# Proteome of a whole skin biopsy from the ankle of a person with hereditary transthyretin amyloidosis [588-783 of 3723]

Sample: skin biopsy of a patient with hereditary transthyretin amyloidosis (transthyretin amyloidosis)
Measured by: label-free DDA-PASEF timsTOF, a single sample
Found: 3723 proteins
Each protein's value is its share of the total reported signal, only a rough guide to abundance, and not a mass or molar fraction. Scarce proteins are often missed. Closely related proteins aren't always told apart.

IDE – Insulin-degrading enzyme	180 ppm
IGLL5 – Immunoglobulin lambda-like polypeptide 5	180 ppm
GLOD4 – Glyoxalase domain-containing protein 4	180 ppm
PHB1 – Prohibitin 1	180 ppm
PSMD5 – 26S proteasome non-ATPase regulatory subunit 5	180 ppm
CTTN – Src substrate cortactin	180 ppm
UGP2 – UTP--glucose-1-phosphate uridylyltransferase	180 ppm
HNRNPL – Heterogeneous nuclear ribonucleoprotein L	180 ppm
EEA1 – Early endosome antigen 1	180 ppm
APRT – Adenine phosphoribosyltransferase	180 ppm
PYCARD – Apoptosis-associated speck-like protein containing a CARD	170 ppm
CALML3 – Calmodulin-like protein 3	170 ppm
HP1BP3 – Heterochromatin protein 1-binding protein 3	170 ppm
MYO1D – Unconventional myosin-Id	170 ppm
H1-5 – Histone H1.5	170 ppm
TUBB6 – Tubulin beta-6 chain	170 ppm
SFPQ – Splicing factor, proline- and glutamine-rich	170 ppm
PPIB – Peptidyl-prolyl cis-trans isomerase B	170 ppm
SLC25A3 – Solute carrier family 25 member 3	170 ppm
RRBP1 – Ribosome-binding protein 1	170 ppm
MT-CO2 – Cytochrome c oxidase subunit 2	170 ppm
EFEMP1 – EGF-containing fibulin-like extracellular matrix protein 1	170 ppm
ASAH1 – Acid ceramidase	170 ppm
EEF1D – Elongation factor 1-delta	170 ppm
PSMD2 – 26S proteasome non-ATPase regulatory subunit 2	170 ppm
FERMT2 – Fermitin family homolog 2	170 ppm
PSAPL1 – Proactivator polypeptide-like 1	170 ppm
PSMC3 – 26S proteasome regulatory subunit 6A	170 ppm
PCMT1 – Protein-L-isoaspartate(D-aspartate) O-methyltransferase	170 ppm
C1QBP – Complement component 1 Q subcomponent-binding protein, mitochondrial	170 ppm
IMMT – MICOS complex subunit MIC60	170 ppm
SUCLG2 – Succinate--CoA ligase [GDP-forming] subunit beta, mitochondrial	170 ppm
ANP32A – Acidic leucine-rich nuclear phosphoprotein 32 family member A	170 ppm
SEPTIN10 – Septin-10	170 ppm
RNPEP – Aminopeptidase B	170 ppm
RPS9 – Small ribosomal subunit protein uS4	170 ppm
WARS1 – Tryptophan--tRNA ligase, cytoplasmic	160 ppm
PSME2 – Proteasome activator complex subunit 2	160 ppm
DNM2 – Dynamin-2	160 ppm
PDCD4 – Programmed cell death protein 4	160 ppm
RPS4X – Small ribosomal subunit protein eS4, X isoform	160 ppm
LPP – Lipoma-preferred partner	160 ppm
ARF1 – ADP-ribosylation factor 1	160 ppm
CST6 – Cystatin-M	160 ppm
DDB1 – DNA damage-binding protein 1	160 ppm
DDT – D-dopachrome decarboxylase	160 ppm
RPS13 – Small ribosomal subunit protein uS15	160 ppm
RBM3 – RNA-binding protein 3	160 ppm
SORBS1 – Sorbin and SH3 domain-containing protein 1	160 ppm
VARS1 – Valine--tRNA ligase	160 ppm
SEPTIN9 – Septin-9	160 ppm
HUWE1 – E3 ubiquitin-protein ligase HUWE1	160 ppm
DDX5 – Probable ATP-dependent RNA helicase DDX5	160 ppm
ARPC3 – Actin-related protein 2/3 complex subunit 3	160 ppm
NAMPT – Nicotinamide phosphoribosyltransferase	160 ppm
SERBP1 – SERPINE1 mRNA-binding protein 1	160 ppm
C4BPA – C4b-binding protein alpha chain	160 ppm
PGM2 – Phosphopentomutase	160 ppm
ACTR2 – Actin-related protein 2	160 ppm
TPR – Nucleoprotein TPR	160 ppm
VWF – von Willebrand factor	160 ppm
HDGF – Hepatoma-derived growth factor	160 ppm
AHCY – Adenosylhomocysteinase	160 ppm
RPS16 – Small ribosomal subunit protein uS9	160 ppm
TPD52L2 – Tumor protein D54	160 ppm
HNRNPUL2 – Heterogeneous nuclear ribonucleoprotein U-like protein 2	160 ppm
SSB – Lupus La protein	160 ppm
SET – Protein SET	160 ppm
SNRNP200 – U5 small nuclear ribonucleoprotein 200 kDa helicase	150 ppm
CA2 – Carbonic anhydrase 2	150 ppm
PPP2CB – Serine/threonine-protein phosphatase 2A catalytic subunit beta isoform	150 ppm
B2M – Beta-2-microglobulin	150 ppm
LAMA3 – Laminin subunit alpha-3	150 ppm
C7 – Complement component C7	150 ppm
RPL5 – Large ribosomal subunit protein uL18	150 ppm
C1R – Complement C1r subcomponent	150 ppm
ANXA11 – Annexin A11	150 ppm
DLD – Dihydrolipoyl dehydrogenase, mitochondrial	150 ppm
AK2 – Adenylate kinase 2, mitochondrial	150 ppm
COPB2 – Coatomer subunit beta'	150 ppm
TACC2 – Transforming acidic coiled-coil-containing protein 2	150 ppm
CYFIP1 – Cytoplasmic FMR1-interacting protein 1	150 ppm
RTCB – RNA-splicing ligase RtcB homolog	150 ppm
SAR1A – Small COPII coat GTPase SAR1A	150 ppm
CAPZB – F-actin-capping protein subunit beta	150 ppm
FAM83H – Protein FAM83H	150 ppm
OTUB1 – Ubiquitin thioesterase OTUB1	150 ppm
ADD1 – Alpha-adducin	150 ppm
RPS19 – Small ribosomal subunit protein eS19	150 ppm
NUDT5 – ADP-sugar pyrophosphatase	150 ppm
RPL11 – Large ribosomal subunit protein uL5	150 ppm
PSMA6 – Proteasome subunit alpha type-6	150 ppm
GBE1 – 1,4-alpha-glucan-branching enzyme	150 ppm
RPL15 – Large ribosomal subunit protein eL15	150 ppm
ANK3 – Ankyrin-3	150 ppm
ADIRF – Adipogenesis regulatory factor	150 ppm
APEX1 – DNA repair nuclease/redox regulator APEX1	150 ppm
PSMC4 – 26S proteasome regulatory subunit 6B	150 ppm
TMPO – Lamina-associated polypeptide 2, isoforms beta/gamma	150 ppm
DECR1 – 2,4-dienoyl-CoA reductase [(3E)-enoyl-CoA-producing], mitochondrial	150 ppm
DARS1 – Aspartate--tRNA ligase, cytoplasmic	150 ppm
EIF4G1 – Eukaryotic translation initiation factor 4 gamma 1	150 ppm
NUTF2 – Nuclear transport factor 2	150 ppm
PSMB3 – Proteasome subunit beta type-3	140 ppm
CRIP1 – Cysteine-rich protein 1	140 ppm
HSPA4 – Heat shock 70 kDa protein 4	140 ppm
RPS3A – Small ribosomal subunit protein eS1	140 ppm
PPP1R13L – RelA-associated inhibitor	140 ppm
HSD17B4 – Peroxisomal multifunctional enzyme type 2	140 ppm
UROD – Uroporphyrinogen decarboxylase	140 ppm
SEC31A – Protein transport protein Sec31A	140 ppm
LANCL1 – Glutathione S-transferase LANCL1	140 ppm
PTPA – Serine/threonine-protein phosphatase 2A activator	140 ppm
SOD2 – Superoxide dismutase [Mn], mitochondrial	140 ppm
TOM1 – Target of Myb1 membrane trafficking protein	140 ppm
SPON1 – Spondin-1	140 ppm
COPG1 – Coatomer subunit gamma-1	140 ppm
FTL – Ferritin light chain	140 ppm
APEH – Acylamino-acid-releasing enzyme	140 ppm
RPL13 – Large ribosomal subunit protein eL13	140 ppm
KTN1 – Kinectin	140 ppm
GOT2 – Aspartate aminotransferase, mitochondrial	140 ppm
IPO5 – Importin-5	140 ppm
VWA5A – von Willebrand factor A domain-containing protein 5A	140 ppm
PCBP2 – Poly(rC)-binding protein 2	140 ppm
PGLS – 6-phosphogluconolactonase	140 ppm
ACAT2 – Acetyl-CoA acetyltransferase, cytosolic	140 ppm
GARS1 – Glycine--tRNA ligase	140 ppm
PDHB – Pyruvate dehydrogenase E1 component subunit beta, mitochondrial	140 ppm
CNDP2 – Cytosolic non-specific dipeptidase	140 ppm
GDI1 – Rab GDP dissociation inhibitor alpha	140 ppm
LAMB3 – Laminin subunit beta-3	140 ppm
UQCRFS1 – Cytochrome b-c1 complex subunit Rieske, mitochondrial	140 ppm
LYPD3 – Ly6/PLAUR domain-containing protein 3	140 ppm
HDLBP – High density lipoprotein binding protein (Vigilin), isoform CRA_a	140 ppm
H3-7 – Histone H3-7	140 ppm
PDHA1 – Pyruvate dehydrogenase E1 component subunit alpha, somatic form, mitochondrial	140 ppm
ASPRV1 – Retroviral-like aspartic protease 1	140 ppm
RPL19 – Large ribosomal subunit protein eL19	140 ppm
PAICS – Bifunctional phosphoribosylaminoimidazole carboxylase/phosphoribosylaminoimidazole succinocarboxamide synthetase	140 ppm
NAPA – Alpha-soluble NSF attachment protein	140 ppm
EIF3M – Eukaryotic translation initiation factor 3 subunit M	140 ppm
PSMB1 – Proteasome subunit beta type-1	140 ppm
PEPD – Xaa-Pro dipeptidase	140 ppm
VDAC3 – Non-selective voltage-gated ion channel VDAC3	140 ppm
ARPC1A – Actin-related protein 2/3 complex subunit 1A	140 ppm
FBLN1 – Fibulin-1	140 ppm
PSMA5 – Proteasome subunit alpha type-5	140 ppm
PSMD11 – 26S proteasome non-ATPase regulatory subunit 11	140 ppm
PSAP – Prosaposin	140 ppm
LIPE – Hormone-sensitive lipase	130 ppm
RPS11 – Small ribosomal subunit protein uS17	130 ppm
RUVBL1 – RuvB-like 1	130 ppm
TPT1 – Translationally-controlled tumor protein	130 ppm
PSMB4 – Proteasome subunit beta type-4	130 ppm
AKAP12 – A-kinase anchor protein 12	130 ppm
QARS1 – Glutamine--tRNA ligase	130 ppm
PGM1 – Phosphoglucomutase-1	130 ppm
CORO1C – Coronin-1C	130 ppm
S100A4 – Protein S100-A4	130 ppm
KLK5 – Kallikrein-5	130 ppm
NSFL1C – NSFL1 cofactor p47	130 ppm
GNPDA1 – Glucosamine-6-phosphate deaminase 1	130 ppm
AP2A1 – AP-2 complex subunit alpha-1	130 ppm
LAMB1 – Laminin subunit beta-1	130 ppm
CTNNA2 – Catenin alpha-2	130 ppm
MATR3 – Matrin-3	130 ppm
CTSB – Cathepsin B	130 ppm
ATP1B3 – Sodium/potassium-transporting ATPase subunit beta-3	130 ppm
GCN1 – Stalled ribosome sensor GCN1	130 ppm
SCEL – Sciellin	130 ppm
TXNDC5 – Thioredoxin domain-containing protein 5	130 ppm
PURA – Transcriptional activator protein Pur-alpha	130 ppm
C6 – Complement component C6	130 ppm
COL8A1 – Collagen alpha-1(VIII) chain	130 ppm
MRC2 – C-type mannose receptor 2	130 ppm
ARL8B – ADP-ribosylation factor-like protein 8B	130 ppm
IARS1 – Isoleucine--tRNA ligase, cytoplasmic	130 ppm
MAPK1 – Mitogen-activated protein kinase 1	130 ppm
SEPTIN11 – Septin-11	130 ppm
VAPA – Vesicle-associated membrane protein-associated protein A	130 ppm
LOX – Protein-lysine 6-oxidase	130 ppm
DGKA – Diacylglycerol kinase alpha	130 ppm
GNG12 – Guanine nucleotide-binding protein G(I)/G(S)/G(O) subunit gamma-12	130 ppm
ST13 – Hsc70-interacting protein	130 ppm
SEPTIN6 – Septin-6	130 ppm
ARHGDIB – Rho GDP-dissociation inhibitor 2	130 ppm
TMOD3 – Tropomodulin-3	130 ppm
CKMT1A – Creatine kinase U-type, mitochondrial	130 ppm
EIF4H – Eukaryotic translation initiation factor 4H	130 ppm
OXCT1 – Succinyl-CoA:3-ketoacid coenzyme A transferase 1, mitochondrial	120 ppm
EIF3L – Eukaryotic translation initiation factor 3 subunit L	120 ppm
RAB2A – Ras-related protein Rab-2A	120 ppm
NAP1L1 – Nucleosome assembly protein 1-like 1	120 ppm
SERPINB8 – Serpin B8	120 ppm
SDHB – Succinate dehydrogenase [ubiquinone] iron-sulfur subunit, mitochondrial	120 ppm